## Whole-cell proteome of uninfected human A549-ACE2 lung adenocarcinoma cells (rows 1–274 of 6309)

A549 cells derive from a human lung adenocarcinoma and were engineered to express ACE2, the receptor SARS-CoV-2 uses to enter cells. These are mock-infected cells lysed in a detergent buffer of the kind used for co-immunoprecipitation, with total protein measured by isobaric tagging.

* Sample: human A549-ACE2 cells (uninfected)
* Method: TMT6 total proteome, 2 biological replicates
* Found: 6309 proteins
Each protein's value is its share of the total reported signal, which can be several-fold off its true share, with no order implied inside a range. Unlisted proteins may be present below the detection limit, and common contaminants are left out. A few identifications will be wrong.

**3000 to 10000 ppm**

| Gene | Protein |
| --- | --- |
| AHNAK | Neuroblast differentiation-associated protein AHNAK |
| ANXA2 | Annexin A2 |
| CPS1 | Carbamoyl-phosphate synthase [ammonia], mitochondrial |
| DYNC1H1 | Cytoplasmic dynein 1 heavy chain 1 |
| FLNA | Filamin-A |
| FLNB | Filamin-B |
| HSPD1 | 60 kDa heat shock protein, mitochondrial |
| KRT8 | Keratin, type II cytoskeletal 8 |
| PKM | Pyruvate kinase PKM |
| SPTAN1 | Spectrin alpha chain, non-erythrocytic 1 |

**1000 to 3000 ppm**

| Gene name | Protein |
| --- | --- |
| AARS1 | Alanine--tRNA ligase |
| ACLY | ATP-citrate synthase |
| ACTN4 | Alpha-actinin-4 |
| AHCY | Adenosylhomocysteinase |
| AHNAK2 | Protein AHNAK2 |
| AKR1B1 | Aldo-keto reductase family 1 member B1 |
| AKR1B10 | Aldo-keto reductase family 1 member B10 |
| ALDH1A1 | Aldehyde dehydrogenase 1A1 |
| ALDOA | Fructose-bisphosphate aldolase A |
| ANXA1 | Annexin A1 |
| ANXA4 | Annexin A4 |
| ATP5F1A | ATP synthase F(1) complex subunit alpha, mitochondrial |
| CANX | Calnexin |
| CCT2 | T-complex protein 1 subunit beta |
| CCT3 | T-complex protein 1 subunit gamma |
| CCT4 | T-complex protein 1 subunit delta |
| CCT5 | T-complex protein 1 subunit epsilon |
| CCT8 | T-complex protein 1 subunit theta |
| CKAP4 | Cytoskeleton-associated protein 4 |
| CKAP5 | Cytoskeleton-associated protein 5 |
| CLTC | Clathrin heavy chain |
| DHX9 | ATP-dependent RNA helicase A |
| DSP | Desmoplakin |
| EEF1A1 | Elongation factor 1-alpha 1 |
| EEF2 | Elongation factor 2 |
| EIF3A | Eukaryotic translation initiation factor 3 subunit A |
| ENO1 | Alpha-enolase |
| EPRS1 | Bifunctional glutamate/proline--tRNA ligase |
| EZR | Ezrin |
| FASN | Fatty acid synthase |
| G6PD | Glucose-6-phosphate 1-dehydrogenase |
| GAPDH | Glyceraldehyde-3-phosphate dehydrogenase |
| GOLGA4 | Golgin subfamily A member 4 |
| GOLGB1 | Golgin subfamily B member 1 |
| GTF2I | General transcription factor II-I |
| HADHA | Enoyl-CoA hydratase |
| HDLBP | High density lipoprotein binding protein (Vigilin), isoform CRA_a |
| HNRNPA1 | Heterogeneous nuclear ribonucleoprotein A1 |
| HNRNPC | Heterogeneous nuclear ribonucleoproteins C1/C2 |
| HNRNPM | Heterogeneous nuclear ribonucleoprotein M |
| HNRNPU | Heterogeneous nuclear ribonucleoprotein U |
| HSP90AA1 | Heat shock protein HSP 90-alpha |
| HSP90B1 | Endoplasmin |
| HSPA4 | Heat shock 70 kDa protein 4 |
| HSPA5 | Endoplasmic reticulum chaperone BiP |
| HSPA8 | Heat shock cognate 71 kDa protein |
| HSPA9 | Stress-70 protein, mitochondrial |
| HUWE1 | E3 ubiquitin-protein ligase HUWE1 |
| IMMT | MICOS complex subunit MIC60 |
| IQGAP1 | Ras GTPase-activating-like protein IQGAP1 |
| KPNB1 | Importin subunit beta-1 |
| KRT18 | Keratin, type I cytoskeletal 18 |
| KRT7 | Keratin, type II cytoskeletal 7 |
| KTN1 | Kinectin |
| LDHA | L-lactate dehydrogenase A chain |
| LDHB | L-lactate dehydrogenase |
| LMNA | Prelamin-A/C |
| LMNB1 | Lamin-B1 |
| LRPPRC | Leucine-rich PPR motif-containing protein, mitochondrial |
| MACF1 | Microtubule-actin cross-linking factor 1, isoforms 1/2/3/5 |
| MAP1B | Microtubule-associated protein 1B |
| MAP4 | Microtubule-associated protein |
| MATR3 | Matrin-3 |
| MDH1 | Malate dehydrogenase, cytoplasmic |
| MKI67 | Proliferation marker protein Ki-67 |
| MSN | Moesin |
| MTHFD1 | C-1-tetrahydrofolate synthase, cytoplasmic |
| MYH9 | Myosin-9 |
| MYOF | Myoferlin |
| NCL | Nucleolin |
| NPM1 | Nucleophosmin |
| NUMA1 | Nuclear mitotic apparatus protein 1 |
| P4HB | Protein disulfide-isomerase |
| PARP1 | Poly [ADP-ribose] polymerase 1 |
| PDIA3 | Protein disulfide-isomerase A3 |
| PDIA4 | Protein disulfide-isomerase |
| PGD | 6-phosphogluconate dehydrogenase, decarboxylating |
| PLEC | Plectin |
| PLS3 | Plastin-3 |
| PPIA | Peptidyl-prolyl cis-trans isomerase A |
| PPIB | Peptidyl-prolyl cis-trans isomerase B |
| PRKDC | DNA-dependent protein kinase catalytic subunit |
| PRPF8 | Pre-mRNA-processing-splicing factor 8 |
| RANBP2 | E3 SUMO-protein ligase RanBP2 |
| RPL5 | Large ribosomal subunit protein uL18 |
| RPS2 | Small ribosomal subunit protein uS5 |
| RRBP1 | Ribosome-binding protein 1 |
| SFPQ | Splicing factor, proline- and glutamine-rich |
| SMC2 | Structural maintenance of chromosomes protein 2 |
| SMC4 | Structural maintenance of chromosomes protein 4 |
| SND1 | Staphylococcal nuclease domain-containing protein 1 |
| SNRNP200 | U5 small nuclear ribonucleoprotein 200 kDa helicase |
| SPTBN1 | Spectrin beta chain, non-erythrocytic 1 |
| SSB | Lupus La protein |
| STIP1 | Stress-induced-phosphoprotein 1 |
| TALDO1 | Transaldolase |
| TCOF1 | Treacle protein |
| TKT | Transketolase |
| TLN1 | Talin-1 |
| TOP2A | DNA topoisomerase 2-alpha |
| TPM1 | Tropomyosin 1 (Alpha), isoform CRA_m |
| TPR | Nucleoprotein TPR |
| UBR4 | E3 ubiquitin-protein ligase UBR4 |
| UGDH | UDP-glucose 6-dehydrogenase |
| VCL | Vinculin |
| VCP | Transitional endoplasmic reticulum ATPase |
| VIM | Vimentin |
| XRCC6 | X-ray repair cross-complementing protein 6 |
| YWHAE | 14-3-3 protein epsilon |

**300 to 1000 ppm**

| Gene | Protein name |
| --- | --- |
| ABCC1 | Multidrug resistance-associated protein 1 |
| ACTN1 | Alpha-actinin-1 |
| ADAR | Double-stranded RNA-specific adenosine deaminase |
| AFG3L2 | Mitochondrial inner membrane m-AAA protease component AFG3L2 |
| AKAP12 | A-kinase anchor protein 12 |
| ALDH3A1 | Aldehyde dehydrogenase, dimeric NADP-preferring |
| ARCN1 | Coatomer subunit delta |
| ATP2A2 | Sarcoplasmic/endoplasmic reticulum calcium ATPase 2 |
| ATP5F1B | ATP synthase F(1) complex subunit beta, mitochondrial |
| BCAP31 | B-cell receptor-associated protein 31 |
| BCLAF1 | Bcl-2-associated transcription factor 1 |
| BZW1 | eIF5-mimic protein 2 |
| CAD | Multifunctional protein CAD |
| CALD1 | Caldesmon |
| CAND1 | Cullin-associated NEDD8-dissociated protein 1 |
| CAP1 | Adenylyl cyclase-associated protein 1 |
| CAPN1 | Calpain-1 catalytic subunit |
| CAST | Calpain inhibitor |
| CCT7 | T-complex protein 1 subunit eta |
| CHD4 | DNA helicase |
| CLIP1 | CAP-Gly domain-containing linker protein 1 |
| COPA | Coatomer subunit alpha |
| COPB2 | Coatomer subunit beta' |
| CSE1L | Exportin-2 |
| CTNNA1 | Catenin alpha-1 |
| CTTN | Src substrate cortactin |
| DDB1 | DNA damage-binding protein 1 |
| DDX1 | ATP-dependent RNA helicase DDX1 |
| DDX18 | ATP-dependent RNA helicase DDX18 |
| DDX21 | Nucleolar RNA helicase 2 |
| DDX23 | Probable ATP-dependent RNA helicase DDX23 |
| DDX46 | Probable ATP-dependent RNA helicase DDX46 |
| DIAPH1 | Protein diaphanous homolog 1 |
| DNAJC7 | DnaJ homolog subfamily C member 7 |
| EEA1 | Early endosome antigen 1 |
| EEF1G | Elongation factor 1-gamma |
| EIF3B | Eukaryotic translation initiation factor 3 subunit B |
| EIF3C | Eukaryotic translation initiation factor 3 subunit C |
| EIF3L | Eukaryotic translation initiation factor 3 subunit L |
| EIF4B | Eukaryotic translation initiation factor 4B |
| EIF4G1 | Eukaryotic translation initiation factor 4 gamma 1 |
| EIF4G2 | Eukaryotic translation initiation factor 4 gamma 2 |
| EIF5B | Eukaryotic translation initiation factor 5B |
| EPHX1 | Epoxide hydrolase 1 |
| ETFA | Electron transfer flavoprotein subunit alpha, mitochondrial |
| FKBP4 | Peptidyl-prolyl cis-trans isomerase FKBP4 |
| FUBP1 | Far upstream element-binding protein 1 |
| GANAB | Neutral alpha-glucosidase AB |
| GARS1 | Glycine--tRNA ligase |
| GCN1 | Stalled ribosome sensor GCN1 |
| GDI2 | Rab GDP dissociation inhibitor beta |
| GFM1 | Elongation factor G, mitochondrial |
| GMPS | GMP synthase [glutamine-hydrolyzing] |
| GOT2 | Aspartate aminotransferase, mitochondrial |
| HDGF | Hepatoma-derived growth factor |
| HNRNPA2B1 | Heterogeneous nuclear ribonucleoproteins A2/B1 |
| HNRNPK | Heterogeneous nuclear ribonucleoprotein K |
| HNRNPR | Heterogeneous nuclear ribonucleoprotein R |
| HNRNPUL1 | Heterogeneous nuclear ribonucleoprotein U-like protein 1 |
| HNRNPUL2 | Heterogeneous nuclear ribonucleoprotein U-like protein 2 |
| HYOU1 | Hypoxia up-regulated protein 1 |
| IARS1 | Isoleucine--tRNA ligase, cytoplasmic |
| IARS2 | Isoleucine--tRNA ligase, mitochondrial |
| IDE | Insulin-degrading enzyme |
| IKBIP | Inhibitor of nuclear factor kappa-B kinase-interacting protein |
| ILF3 | Interleukin enhancer-binding factor 3 |
| IMPDH2 | Inosine-5'-monophosphate dehydrogenase 2 |
| KIF5B | Kinesin-1 heavy chain |
| LAMB1 | Laminin subunit beta-1 |
| LARS1 | Leucyl-tRNA synthetase |
| LMNB2 | Lamin-B2 |
| LMO7 | LIM domain only protein 7 |
| MCM2 | DNA replication licensing factor MCM2 |
| MCM4 | DNA replication licensing factor MCM4 |
| MCM5 | DNA replication licensing factor MCM5 |
| MCM6 | DNA replication licensing factor MCM6 |
| MCM7 | DNA replication licensing factor MCM7 |
| MDH2 | Malate dehydrogenase, mitochondrial |
| MSH6 | DNA mismatch repair protein Msh6 |
| MTREX | Exosome RNA helicase MTR4 |
| MVP | Major vault protein |
| MYO18A | Unconventional myosin-XVIIIa |
| MYO1B | Unconventional myosin-Ib |
| NASP | Nuclear autoantigenic sperm protein |
| NAT10 | RNA cytidine acetyltransferase |
| NOLC1 | Nucleolar and coiled-body phosphoprotein 1 |
| NONO | Non-POU domain-containing octamer-binding protein |
| NQO1 | NAD(P)H dehydrogenase [quinone] 1 |
| NUDC | Nuclear migration protein nudC |
| PA2G4 | Proliferation-associated protein 2G4 |
| PABPC1 | Poly(A) binding protein, cytoplasmic 1, isoform CRA_e |
| PCNA | Proliferating cell nuclear antigen |
| PDCD6IP | Programmed cell death 6-interacting protein |
| PDIA6 | Protein disulfide-isomerase A6 |
| PFKP | ATP-dependent 6-phosphofructokinase, platelet type |
| PGK1 | Phosphoglycerate kinase 1 |
| PHB1 | Prohibitin 1 |
| PHB2 | Prohibitin-2 |
| POR | NADPH--hemoprotein reductase |
| PPP2R1A | Serine/threonine-protein phosphatase 2A 65 kDa regulatory subunit A alpha isoform |
| PRPF40A | Pre-mRNA-processing factor 40 homolog A |
| PSAT1 | Phosphoserine aminotransferase |
| PSMC5 | 26S proteasome regulatory subunit 8 |
| PSMD1 | 26S proteasome non-ATPase regulatory subunit 1 |
| PSMD2 | 26S proteasome non-ATPase regulatory subunit 2 |
| PUF60 | Poly(U)-binding-splicing factor PUF60 |
| RAD50 | DNA repair protein RAD50 |
| RBMX | RNA-binding motif protein, X chromosome |
| RDX | Radixin |
| RECQL | ATP-dependent DNA helicase Q1 |
| RNF213 | E3 ubiquitin-protein ligase RNF213 |
| ROCK2 | Rho-associated protein kinase 2 |
| RPL3 | Large ribosomal subunit protein uL3 |
| RPL4 | Large ribosomal subunit protein uL4 |
| RPL6 | Large ribosomal subunit protein eL6 |
| RPL7 | Large ribosomal subunit protein uL30 |
| RPL7A | Large ribosomal subunit protein eL8 |
| RPLP0 | Large ribosomal subunit protein uL10 |
| RPN1 | Dolichyl-diphosphooligosaccharide--protein glycosyltransferase subunit 1 |
| RPS3 | Small ribosomal subunit protein uS3 |
| RPS3A | Small ribosomal subunit protein eS1 |
| RTCB | RNA-splicing ligase RtcB homolog |
| RUVBL2 | RuvB-like 2 |
| SEPTIN7 | Septin-7 |
| SEPTIN9 | Septin-9 |
| SERBP1 | SERPINE1 mRNA-binding protein 1 |
| SERPINB1 | Leukocyte elastase inhibitor |
| SF3B1 | Splicing factor 3B subunit 1 |
| SF3B2 | Splicing factor 3B subunit 2 |
| SF3B3 | Splicing factor 3B subunit 3 |
| SMC1A | Structural maintenance of chromosomes protein 1A |
| SMC3 | Structural maintenance of chromosomes protein 3 |
| SPAG9 | C-Jun-amino-terminal kinase-interacting protein 4 |
| SRRM2 | Serine/arginine repetitive matrix protein 2 |
| SUPT16H | FACT complex subunit SPT16 |
| SYNCRIP | Heterogeneous nuclear ribonucleoprotein Q |
| TARS1 | Threonine--tRNA ligase 1, cytoplasmic |
| TCP1 | T-complex protein 1 subunit alpha |
| TFRC | Transferrin receptor protein 1 |
| THRAP3 | Thyroid hormone receptor-associated protein 3 |
| TJP1 | Tight junction protein 1 (Zona occludens 1), isoform CRA_a |
| TMPO | Lamina-associated polypeptide 2, isoform alpha |
| TOMM70 | Mitochondrial import receptor subunit TOM70 |
| TPI1 | Triosephosphate isomerase |
| TPM2 | Beta tropomyosin isoform |
| TRAP1 | Heat shock protein 75 kDa, mitochondrial |
| TRIM28 | Transcription intermediary factor 1-beta |
| TUFM | Elongation factor Tu, mitochondrial |
| TXNRD1 | Thioredoxin-disulfide reductase |
| UBA1 | Ubiquitin-like modifier-activating enzyme 1 |
| UGGT1 | UDP-glucose:glycoprotein glucosyltransferase 1 |
| XRCC5 | X-ray repair cross-complementing protein 5 |
| YLPM1 | YLP motif-containing protein 1 |
| YWHAH | 14-3-3 protein eta |
| YWHAZ | 14-3-3 protein zeta/delta |

Alongside abundant cytoskeletal and chaperone proteins, the list ranks the urea-cycle enzyme CPS1 and the detoxifying enzymes ALDH1A1 and AKR1B10 highly, features well known for A549 cells. Keratins 8 and 7 reflect the epithelial origin of the line.